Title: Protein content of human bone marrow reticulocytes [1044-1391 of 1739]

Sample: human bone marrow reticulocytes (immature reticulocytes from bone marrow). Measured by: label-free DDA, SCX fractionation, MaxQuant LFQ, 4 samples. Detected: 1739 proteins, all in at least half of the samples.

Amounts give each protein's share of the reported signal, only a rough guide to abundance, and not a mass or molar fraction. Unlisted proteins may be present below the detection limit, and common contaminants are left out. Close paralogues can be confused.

TIMM13 (Mitochondrial import inner membrane translocase subunit Tim13): 20 ppm; USP47 (Ubiquitin carboxyl-terminal hydrolase 47): 20 ppm; PRKACA (cAMP-dependent protein kinase catalytic subunit alpha): 20 ppm, seen in 3 of 4; COASY (Bifunctional coenzyme A synthase): 20 ppm, seen in 3 of 4; PLS1 (Plastin-1): 20 ppm; TBC1D23 (TBC1 domain family member 23): 20 ppm; NDUFA5 (NADH dehydrogenase [ubiquinone] 1 alpha subcomplex subunit 5): 20 ppm; PITPNB (Phosphatidylinositol transfer protein beta isoform): 20 ppm; LAMTOR1 (Ragulator complex protein LAMTOR1): 20 ppm; LSM14A (Protein LSM14 homolog A): 20 ppm; PDCD6 (Programmed cell death protein 6): 20 ppm, seen in 3 of 4; RANBP10 (Ran-binding protein 10): 20 ppm; GMFG (Glia maturation factor gamma): 19 ppm; RIOK3 (Serine/threonine-protein kinase RIO3): 19 ppm; ANP32E (Acidic leucine-rich nuclear phosphoprotein 32 family member E): 19 ppm; PTMS (Parathymosin): 19 ppm; ENDOD1 (Endonuclease domain-containing 1 protein): 19 ppm; XRCC6 (X-ray repair cross-complementing protein 6): 19 ppm; ROCK2 (Rho-associated protein kinase 2): 19 ppm; TTC38 (Tetratricopeptide repeat protein 38): 19 ppm; SMS (Spermine synthase): 19 ppm, seen in 3 of 4; PPAT (Amidophosphoribosyltransferase): 19 ppm; SEPTIN11 (Septin-11): 19 ppm; SH3GLB1 (Endophilin-B1): 19 ppm; DNAJA2 (DnaJ homolog subfamily A member 2): 19 ppm; NDUFV2 (NADH dehydrogenase [ubiquinone] flavoprotein 2, mitochondrial): 19 ppm; CROCC (Rootletin): 19 ppm; DCAF12 (DDB1- and CUL4-associated factor 12): 19 ppm.
ERP29 (Endoplasmic reticulum resident protein 29): 19 ppm; RFESD (Rieske domain-containing protein): 19 ppm; RAPGEF2 (Rap guanine nucleotide exchange factor 2): 19 ppm; EIF6 (Eukaryotic translation initiation factor 6): 19 ppm, seen in 3 of 4; ARHGEF2 (Rho guanine nucleotide exchange factor 2): 19 ppm; DENR (Density-regulated protein): 19 ppm; COPZ1 (Coatomer subunit zeta-1): 18 ppm; QDPR (Dihydropteridine reductase): 18 ppm; GANAB (Neutral alpha-glucosidase AB): 18 ppm; TMX1 (Thioredoxin-related transmembrane protein 1): 18 ppm, seen in 3 of 4; FRYL (Protein furry homolog-like): 18 ppm; MAGOHB (Protein mago nashi homolog 2): 18 ppm; FCHO2 (F-BAR domain only protein 2): 18 ppm; BAX (Apoptosis regulator BAX): 18 ppm; HEMGN (Hemogen): 18 ppm; DARS2 (Aspartate--tRNA ligase, mitochondrial): 18 ppm, seen in 3 of 4; CORO7 (Coronin-7): 18 ppm; IGBP1 (Immunoglobulin-binding protein 1): 18 ppm; SMAP (Small acidic protein): 18 ppm; ACTR2 (Actin-related protein 2): 18 ppm; NAGK (N-acetyl-D-glucosamine kinase): 18 ppm; BID (BH3-interacting domain death agonist): 18 ppm, seen in 3 of 4; LSM2 (U6 snRNA-associated Sm-like protein LSm2): 18 ppm; HCCS (Holocytochrome c-type synthase): 18 ppm; NMT1 (Glycylpeptide N-tetradecanoyltransferase 1): 18 ppm; SPC24 (Kinetochore protein Spc24): 18 ppm; SBDS (Ribosome maturation protein SBDS): 18 ppm, seen in 3 of 4; H1-2 (Histone H1.2): 18 ppm, seen in 2 of 4.
RAB18 (Ras-related protein Rab-18): 18 ppm; WDR77 (Methylosome protein WDR77): 17 ppm; VPS4A (Vacuolar protein sorting-associated protein 4A): 17 ppm; CA8 (Carbonic anhydrase-related protein): 17 ppm; RAB21 (Ras-related protein Rab-21): 17 ppm; LSM1 (U6 snRNA-associated Sm-like protein LSm1): 17 ppm; ATG4A (Cysteine protease ATG4A): 17 ppm, seen in 2 of 4; PCNP (PEST proteolytic signal-containing nuclear protein): 17 ppm; PPP1CB (Serine/threonine-protein phosphatase PP1-beta catalytic subunit): 17 ppm; PPP2R5D (Serine/threonine-protein phosphatase 2A 56 kDa regulatory subunit delta isoform): 17 ppm; AMPD3 (AMP deaminase 3): 17 ppm; CLTB (Clathrin light chain B): 17 ppm; NDUFB11 (NADH dehydrogenase [ubiquinone] 1 beta subcomplex subunit 11, mitochondrial): 17 ppm; IQSEC1 (IQ motif and SEC7 domain-containing protein 1): 16 ppm; MARK3 (MAP/microtubule affinity-regulating kinase 3): 16 ppm; RSU1 (Ras suppressor protein 1): 16 ppm; UBE2G1 (Ubiquitin-conjugating enzyme E2 G1): 16 ppm, seen in 3 of 4; CSNK1A1/CSNK1A1L (Casein kinase I isoform alpha): 16 ppm; VAMP3/VAMP2 (Vesicle-associated membrane protein 3): 16 ppm; RABGAP1L (Rab GTPase-activating protein 1-like): 16 ppm; ANP32A (Acidic leucine-rich nuclear phosphoprotein 32 family member A): 16 ppm; UNC45A (Protein unc-45 homolog A): 16 ppm; ARCN1 (Coatomer subunit delta): 16 ppm; ATP6V0D1 (V-type proton ATPase subunit d 1): 16 ppm; SERINC1 (Serine incorporator 1): 16 ppm; MBNL1 (Muscleblind-like protein 1): 16 ppm; NDUFA13 (NADH dehydrogenase [ubiquinone] 1 alpha subcomplex subunit 13): 16 ppm; AIDA (Axin interactor, dorsalization-associated protein): 16 ppm.
PRKAR1A (cAMP-dependent protein kinase type I-alpha regulatory subunit): 15 ppm; PYCR2 (Pyrroline-5-carboxylate reductase 2): 15 ppm; ARL2 (ADP-ribosylation factor-like protein 2): 15 ppm; WDR81 (WD repeat-containing protein 81): 15 ppm; RUFY1 (RUN and FYVE domain-containing protein 1): 15 ppm; NAE1 (NEDD8-activating enzyme E1 regulatory subunit): 15 ppm; ATP6V1C1 (V-type proton ATPase subunit C 1): 15 ppm; SLC40A1 (Ferroportin): 15 ppm, seen in 3 of 4; HTRA2 (Serine protease HTRA2, mitochondrial): 15 ppm; MRE11 (Double-strand break repair protein MRE11): 15 ppm; DPYSL2 (Dihydropyrimidinase-related protein 2): 15 ppm; NDUFA10 (NADH dehydrogenase [ubiquinone] 1 alpha subcomplex subunit 10, mitochondrial): 15 ppm; CLPP (ATP-dependent Clp protease proteolytic subunit, mitochondrial): 15 ppm, seen in 3 of 4; CCDC6 (Coiled-coil domain-containing protein 6): 15 ppm, seen in 3 of 4; COPS8 (COP9 signalosome complex subunit 8): 15 ppm; MTMR3 (Phosphatidylinositol-3,5-bisphosphate 3-phosphatase MTMR3): 15 ppm; CASP3 (Caspase-3): 15 ppm; CASP6 (Caspase-6): 15 ppm; MMUT (Methylmalonyl-CoA mutase, mitochondrial): 15 ppm; GTPBP2 (GTP-binding protein 2): 15 ppm; ADSS2 (Adenylosuccinate synthetase isozyme 2): 15 ppm; ANXA1 (Annexin A1): 14 ppm; HNRNPH3 (Heterogeneous nuclear ribonucleoprotein H3): 14 ppm; AARSD1 (Alanyl-tRNA editing protein Aarsd1): 14 ppm; IDH1 (Isocitrate dehydrogenase [NADP] cytoplasmic): 14 ppm; NRDC (Nardilysin): 14 ppm; GBF1 (Golgi-specific brefeldin A-resistance guanine nucleotide exchange factor 1): 14 ppm; SPC25 (Kinetochore protein Spc25): 14 ppm.
LPCAT3 (Lysophospholipid acyltransferase 5): 14 ppm; IBA57 (Iron-sulfur cluster assembly factor IBA57, mitochondrial): 14 ppm; ARPC2 (Actin-related protein 2/3 complex subunit 2): 14 ppm; SNAP23 (Synaptosomal-associated protein 23): 14 ppm; ATG4B (Cysteine protease ATG4B): 14 ppm; RAB2A (Ras-related protein Rab-2A): 14 ppm; C3 (Complement C3): 14 ppm; BNIP3L (BCL2/adenovirus E1B 19 kDa protein-interacting protein 3-like): 14 ppm; TUBB6 (Tubulin beta-6 chain): 14 ppm, seen in 3 of 4; SEC13 (Protein SEC13 homolog): 14 ppm, seen in 3 of 4; GSTM4 (Glutathione S-transferase Mu 4): 14 ppm, seen in 2 of 4; MCM3 (DNA replication licensing factor MCM3): 14 ppm; CUL5 (Cullin-5): 14 ppm; APOA1 (Apolipoprotein A-I): 14 ppm, seen in 3 of 4; BZW1 (eIF5-mimic protein 2): 14 ppm; PDE12 (2',5'-phosphodiesterase 12): 14 ppm; TIPRL (TIP41-like protein): 14 ppm; GRB2 (Growth factor receptor-bound protein 2): 14 ppm, seen in 3 of 4; EIF2B2 (Translation initiation factor eIF2B subunit beta): 14 ppm; GNAS (Guanine nucleotide-binding protein G(s) subunit alpha isoforms short): 14 ppm; TAB1 (TGF-beta-activated kinase 1 and MAP3K7-binding protein 1): 14 ppm; CSDE1 (Cold shock domain-containing protein E1): 14 ppm; CPT1A (Carnitine O-palmitoyltransferase 1, liver isoform): 14 ppm; TNPO3 (Transportin-3): 14 ppm; PRKAR2B (cAMP-dependent protein kinase type II-beta regulatory subunit): 14 ppm; ECPAS (Proteasome adapter and scaffold protein ECM29): 14 ppm; HSPA14 (Heat shock 70 kDa protein 14): 13 ppm; RAD50 (DNA repair protein RAD50): 13 ppm.
ARFIP1 (Arfaptin-1): 13 ppm; GNAQ/GNA11 (Guanine nucleotide-binding protein G(q) subunit alpha): 13 ppm; ATL3 (Atlastin-3): 13 ppm; NUDT4/NUDT4B (Diphosphoinositol polyphosphate phosphohydrolase 2): 13 ppm, seen in 3 of 4; SLC7A5 (Large neutral amino acids transporter small subunit 1): 13 ppm; UBA5 (Ubiquitin-like modifier-activating enzyme 5): 13 ppm; ITSN1 (Intersectin-1): 13 ppm, seen in 3 of 4; PRPSAP1 (Phosphoribosyl pyrophosphate synthase-associated protein 1): 13 ppm; ALDH5A1 (Succinate-semialdehyde dehydrogenase, mitochondrial): 13 ppm; CALU (Calumenin): 13 ppm; MINPP1 (Multiple inositol polyphosphate phosphatase 1): 13 ppm; PHPT1 (14 kDa phosphohistidine phosphatase): 13 ppm, seen in 3 of 4; DNAJC8 (DnaJ homolog subfamily C member 8): 13 ppm; RGS10 (Regulator of G-protein signaling 10): 13 ppm; UBE4B (Ubiquitin conjugation factor E4 B): 13 ppm; SLC14A1 (Urea transporter 1): 13 ppm; PITRM1 (Presequence protease, mitochondrial): 13 ppm; NMNAT3 (Nicotinamide/nicotinic acid mononucleotide adenylyltransferase 3): 13 ppm, seen in 3 of 4; GMPPA (Mannose-1-phosphate guanylyltransferase regulatory subunit alpha): 13 ppm; GDI1 (Rab GDP dissociation inhibitor alpha): 13 ppm, seen in 3 of 4; ATP7A (Copper-transporting ATPase 1): 13 ppm; PTPN11 (Tyrosine-protein phosphatase non-receptor type 11): 13 ppm; KRAS (GTPase KRas): 13 ppm; SERPINA1 (Alpha-1-antitrypsin): 13 ppm, seen in 3 of 4; PANK4 (4'-phosphopantetheine phosphatase): 13 ppm; CHMP5 (Charged multivesicular body protein 5): 13 ppm, seen in 3 of 4; EFHD2 (EF-hand domain-containing protein D2): 13 ppm; WDR91 (WD repeat-containing protein 91): 12 ppm, seen in 3 of 4.
DYNLRB1/DYNLRB2 (Dynein light chain roadblock-type 1): 12 ppm; FXR1 (RNA-binding protein FXR1): 12 ppm; PPIH (Peptidyl-prolyl cis-trans isomerase H): 12 ppm; DDX17 (Probable ATP-dependent RNA helicase DDX17): 12 ppm, seen in 3 of 4; CYB5R1 (NADH-cytochrome b5 reductase 1): 12 ppm; ATP6V1D (V-type proton ATPase subunit D): 12 ppm, seen in 3 of 4; PPP3R1 (Calcineurin subunit B type 1): 12 ppm; LMAN1 (Protein ERGIC-53): 12 ppm, seen in 3 of 4; CDKN2C (Cyclin-dependent kinase 4 inhibitor C): 12 ppm; MIX23 (Protein MIX23): 12 ppm, seen in 3 of 4; SNAP29 (Synaptosomal-associated protein 29): 12 ppm; DHX29 (ATP-dependent RNA helicase DHX29): 12 ppm; GLUD1 (Glutamate dehydrogenase 1, mitochondrial): 12 ppm; DNAJB4 (DnaJ homolog subfamily B member 4): 12 ppm; IAH1 (Isoamyl acetate-hydrolyzing esterase 1 homolog): 12 ppm, seen in 3 of 4; CIRBP (Cold-inducible RNA-binding protein): 12 ppm, seen in 3 of 4; PNPLA6 (Patatin-like phospholipase domain-containing protein 6): 12 ppm, seen in 3 of 4; TBC1D17 (TBC1 domain family member 17): 12 ppm; GET4 (Golgi to ER traffic protein 4 homolog): 12 ppm, seen in 3 of 4; ECI2 (Enoyl-CoA delta isomerase 2): 12 ppm; USP10 (Ubiquitin carboxyl-terminal hydrolase 10): 12 ppm; NEK9 (Serine/threonine-protein kinase Nek9): 12 ppm; TUBGCP2 (Gamma-tubulin complex component 2): 12 ppm, seen in 3 of 4; PPM1B (Protein phosphatase 1B): 12 ppm, seen in 3 of 4; RTCB (RNA-splicing ligase RtcB homolog): 12 ppm; UBAP2L (Ubiquitin-associated protein 2-like): 12 ppm; MAD2L1 (Mitotic spindle assembly checkpoint protein MAD2A): 12 ppm, seen in 3 of 4; B2M (Beta-2-microglobulin): 12 ppm.
DPCD (Protein DPCD): 12 ppm, seen in 3 of 4; NIT1 (Deaminated glutathione amidase): 12 ppm, seen in 3 of 4; THG1L (Probable tRNA(His) guanylyltransferase): 12 ppm; SDHB (Succinate dehydrogenase [ubiquinone] iron-sulfur subunit, mitochondrial): 12 ppm; ARIH1 (E3 ubiquitin-protein ligase ARIH1): 12 ppm; MRI1 (Methylthioribose-1-phosphate isomerase): 12 ppm, seen in 3 of 4; UBL4A (Ubiquitin-like protein 4A): 12 ppm; AKR1A1 (Aldo-keto reductase family 1 member A1): 12 ppm, seen in 3 of 4; TMED10 (Transmembrane emp24 domain-containing protein 10): 12 ppm; VAPA (Vesicle-associated membrane protein-associated protein A): 11 ppm, seen in 3 of 4; NUDCD2 (NudC domain-containing protein 2): 11 ppm, seen in 2 of 4; VPS25 (Vacuolar protein-sorting-associated protein 25): 11 ppm, seen in 3 of 4; IPO11 (Importin-11): 11 ppm; NIBAN2 (Protein Niban 2): 11 ppm; CEP43 (Centrosomal protein 43): 11 ppm, seen in 3 of 4; EXOC7 (Exocyst complex component 7): 11 ppm; IGKC (Immunoglobulin kappa constant): 11 ppm; ETFDH (Electron transfer flavoprotein-ubiquinone oxidoreductase, mitochondrial): 11 ppm; GPX4 (Phospholipid hydroperoxide glutathione peroxidase GPX4): 11 ppm; RAB6B (Ras-related protein Rab-6B): 11 ppm, seen in 3 of 4; MAP4K5 (Mitogen-activated protein kinase kinase kinase kinase 5): 11 ppm; HNRNPR (Heterogeneous nuclear ribonucleoprotein R): 11 ppm, seen in 3 of 4; VPS52 (Vacuolar protein sorting-associated protein 52 homolog): 11 ppm, seen in 3 of 4; IPO4 (Importin-4): 11 ppm; QNG1 (Queuosine 5'-phosphate N-glycosylase/hydrolase): 11 ppm; USP19 (Ubiquitin carboxyl-terminal hydrolase 19): 11 ppm, seen in 3 of 4; NUBP2 (Cytosolic Fe-S cluster assembly factor NUBP2): 10 ppm; PEX19 (Peroxisomal biogenesis factor 19): 10 ppm.
NAMPT (Nicotinamide phosphoribosyltransferase): 10 ppm; TRAPPC3 (Trafficking protein particle complex subunit 3): 10 ppm; ARIH2 (E3 ubiquitin-protein ligase ARIH2): 10 ppm, seen in 3 of 4; ELP3 (Elongator complex protein 3): 10 ppm; NUP54 (Nucleoporin p54): 10 ppm; GFM1 (Elongation factor G, mitochondrial): 10 ppm; KPNA4 (Importin subunit alpha-3): 10 ppm; FABP5 (Fatty acid-binding protein 5): 10 ppm; SKIC3 (Superkiller complex protein 3): 10 ppm; DDX19A/DDX19B (ATP-dependent RNA helicase DDX19A): 10 ppm; TTC1 (Tetratricopeptide repeat protein 1): 10 ppm; SSNA1 (Microtubule nucleation factor SSNA1): 10 ppm; YKT6 (Synaptobrevin homolog YKT6): 10 ppm; PPIP5K2 (Inositol hexakisphosphate and diphosphoinositol-pentakisphosphate kinase 2): 10 ppm; CTPS2 (CTP synthase 2): 10 ppm; GSK3A (Glycogen synthase kinase-3 alpha): 10 ppm; SCYL2 (SCY1-like protein 2): 10 ppm, seen in 3 of 4; SLC43A1 (Large neutral amino acids transporter small subunit 3): 10 ppm, seen in 3 of 4; SLC25A13 (Electrogenic aspartate/glutamate antiporter SLC25A13, mitochondrial): 9.9 ppm; MCM7 (DNA replication licensing factor MCM7): 9.9 ppm, seen in 3 of 4; DENND4A (C-myc promoter-binding protein): 9.9 ppm; ACTR1B (Beta-centractin): 9.9 ppm, seen in 2 of 4; ATG9A (Autophagy-related protein 9A): 9.8 ppm; GUK1 (Guanylate kinase): 9.8 ppm; WDFY1 (WD repeat and FYVE domain-containing protein 1): 9.8 ppm; ATP5F1D (ATP synthase F(1) complex subunit delta, mitochondrial): 9.8 ppm; ARPC1A (Actin-related protein 2/3 complex subunit 1A): 9.8 ppm; NECAP1 (Adaptin ear-binding coat-associated protein 1): 9.8 ppm.
LAMTOR3 (Ragulator complex protein LAMTOR3): 9.8 ppm, seen in 3 of 4; EXOC4 (Exocyst complex component 4): 9.7 ppm; CMBL (Carboxymethylenebutenolidase homolog): 9.7 ppm; EXOC3 (Exocyst complex component 3): 9.7 ppm; TBC1D24 (TBC1 domain family member 24): 9.7 ppm, seen in 3 of 4; SKIC2 (Superkiller complex protein 2): 9.7 ppm; CYBRD1 (Plasma membrane ascorbate-dependent reductase CYBRD1): 9.7 ppm, seen in 3 of 4; UFD1 (Ubiquitin recognition factor in ER-associated degradation protein 1): 9.6 ppm; SLC30A1 (Proton-coupled zinc antiporter SLC30A1): 9.6 ppm; NDE1 (Nuclear distribution protein nudE homolog 1): 9.6 ppm; MAP2K1 (Dual specificity mitogen-activated protein kinase kinase 1): 9.6 ppm; ISG20 (Interferon-stimulated gene 20 kDa protein): 9.6 ppm; CDKN2D (Cyclin-dependent kinase 4 inhibitor D): 9.5 ppm; ARF5 (ADP-ribosylation factor 5): 9.5 ppm, seen in 3 of 4; PPP2R5B (Serine/threonine-protein phosphatase 2A 56 kDa regulatory subunit beta isoform): 9.5 ppm, seen in 3 of 4; OTUD5 (OTU domain-containing protein 5): 9.5 ppm; DYNC1I2 (Cytoplasmic dynein 1 intermediate chain 2): 9.4 ppm; MAP3K20 (Mitogen-activated protein kinase kinase kinase 20): 9.4 ppm; UMAD1 (UBAP1-MVB12-associated (UMA)-domain containing protein 1): 9.3 ppm; PDCD5 (Programmed cell death protein 5): 9.3 ppm; NADK2 (NAD kinase 2, mitochondrial): 9.2 ppm; HERC1 (Probable E3 ubiquitin-protein ligase HERC1): 9.2 ppm; VAPB (Vesicle-associated membrane protein-associated protein B/C): 9.1 ppm, seen in 3 of 4; ILF2 (Interleukin enhancer-binding factor 2): 9 ppm, seen in 3 of 4; CBX3 (Chromobox protein homolog 3): 9 ppm; EXOC5 (Exocyst complex component 5): 8.9 ppm, seen in 3 of 4; GEMIN5 (Gem-associated protein 5): 8.8 ppm; TXN2 (Thioredoxin, mitochondrial): 8.8 ppm, seen in 2 of 4.
PRKAR2A (cAMP-dependent protein kinase type II-alpha regulatory subunit): 8.8 ppm; RPS4Y1 (Small ribosomal subunit protein eS4, Y isoform 1): 8.7 ppm, seen in 3 of 4; OSTF1 (Osteoclast-stimulating factor 1): 8.7 ppm; TAF15/FUS (TATA-binding protein-associated factor 2N): 8.7 ppm, seen in 3 of 4; KNTC1 (Kinetochore-associated protein 1): 8.7 ppm; CLNS1A (Methylosome subunit pICln): 8.7 ppm; IDH3A (Isocitrate dehydrogenase [NAD] subunit alpha, mitochondrial): 8.7 ppm; ARHGEF37 (Rho guanine nucleotide exchange factor 37): 8.6 ppm; CAPRIN1 (Caprin-1): 8.6 ppm; UBR1 (E3 ubiquitin-protein ligase UBR1): 8.6 ppm; DNAJC11 (DnaJ homolog subfamily C member 11): 8.6 ppm, seen in 3 of 4; PDIA4 (Protein disulfide-isomerase A4): 8.5 ppm; CLCN3 (H(+)/Cl(-) exchange transporter 3): 8.5 ppm; TBC1D5 (TBC1 domain family member 5): 8.5 ppm; SPART (Spartin): 8.5 ppm; VCPIP1 (Deubiquitinating protein VCPIP1): 8.5 ppm; SYAP1 (Synapse-associated protein 1): 8.5 ppm; UQCRQ (Cytochrome b-c1 complex subunit 8): 8.4 ppm, seen in 3 of 4; TMT1A (Thiol S-methyltransferase TMT1A): 8.4 ppm, seen in 2 of 4; PIK3R4 (Phosphoinositide 3-kinase regulatory subunit 4): 8.4 ppm; NDUFB10 (NADH dehydrogenase [ubiquinone] 1 beta subcomplex subunit 10): 8.3 ppm; ANKLE1 (Ankyrin repeat and LEM domain-containing protein 1): 8.3 ppm; RELA (Transcription factor p65): 8.3 ppm; NAA15 (N-alpha-acetyltransferase 15, NatA auxiliary subunit): 8.3 ppm; UBR2 (E3 ubiquitin-protein ligase UBR2): 8.2 ppm, seen in 3 of 4; MTOR (Serine/threonine-protein kinase mTOR): 8.2 ppm; NFE2 (Transcription factor NF-E2 45 kDa subunit): 8.2 ppm, seen in 2 of 4; ARFGAP1 (ADP-ribosylation factor GTPase-activating protein 1): 8.1 ppm.
RAP1B/RAP1BL (Ras-related protein Rap-1b): 8.1 ppm, seen in 3 of 4; TRIM25 (E3 ubiquitin/ISG15 ligase TRIM25): 8.1 ppm; MTHFR (Methylenetetrahydrofolate reductase (NADPH)): 8 ppm; NAXE (NAD(P)H-hydrate epimerase): 8 ppm; RHEB (GTP-binding protein Rheb): 8 ppm, seen in 2 of 4; H1-5 (Histone H1.5): 7.9 ppm, seen in 2 of 4; EIF2D (Eukaryotic translation initiation factor 2D): 7.9 ppm; RNF14 (E3 ubiquitin-protein ligase RNF14): 7.9 ppm; NHLRC2 (NHL repeat-containing protein 2): 7.8 ppm; SKIC8 (Superkiller complex protein 8): 7.8 ppm; PEF1 (Peflin): 7.8 ppm; CAB39 (Calcium-binding protein 39): 7.8 ppm; GSDMD (Gasdermin-D): 7.7 ppm; NUDCD1 (NudC domain-containing protein 1): 7.7 ppm, seen in 3 of 4; SQSTM1 (Sequestosome-1): 7.7 ppm, seen in 3 of 4; NUDCD3 (NudC domain-containing protein 3): 7.7 ppm, seen in 3 of 4; EIF2B4 (Translation initiation factor eIF2B subunit delta): 7.6 ppm; ACAP2 (Arf-GAP with coiled-coil, ANK repeat and PH domain-containing protein 2): 7.6 ppm; GMFB (Glia maturation factor beta): 7.5 ppm; FUNDC2 (FUN14 domain-containing protein 2): 7.5 ppm; ASL (Argininosuccinate lyase): 7.5 ppm, seen in 2 of 4; RIDA (2-iminobutanoate/2-iminopropanoate deaminase): 7.5 ppm, seen in 3 of 4; DHODH (Dihydroorotate dehydrogenase (quinone), mitochondrial): 7.5 ppm; LRRFIP2 (Leucine-rich repeat flightless-interacting protein 2): 7.5 ppm; AKT1S1 (Proline-rich AKT1 substrate 1): 7.5 ppm, seen in 3 of 4; RHOT2 (Mitochondrial Rho GTPase 2): 7.5 ppm; TCEA1 (Transcription elongation factor A protein 1): 7.4 ppm, seen in 3 of 4; GSTM3 (Glutathione S-transferase Mu 3): 7.4 ppm, seen in 2 of 4.
STAT1 (Signal transducer and activator of transcription 1-alpha/beta): 7.4 ppm; MAP4 (Microtubule-associated protein 4): 7.3 ppm, seen in 3 of 4; BCL2L13 (Bcl-2-like protein 13): 7.3 ppm; IVD (Isovaleryl-CoA dehydrogenase, mitochondrial): 7.3 ppm; PPP1CA (Serine/threonine-protein phosphatase PP1-alpha catalytic subunit): 7.3 ppm, seen in 3 of 4; EXOC8 (Exocyst complex component 8): 7.3 ppm; RTCA (RNA 3'-terminal phosphate cyclase): 7.2 ppm; SEC14L2 (SEC14-like protein 2): 7.2 ppm, seen in 2 of 4; PTK2B (Protein-tyrosine kinase 2-beta): 7.2 ppm, seen in 3 of 4; ARMC1 (Armadillo repeat-containing protein 1): 7.1 ppm; SNAPIN (SNARE-associated protein Snapin): 7.1 ppm; EEFSEC (Selenocysteine-specific elongation factor): 7.1 ppm.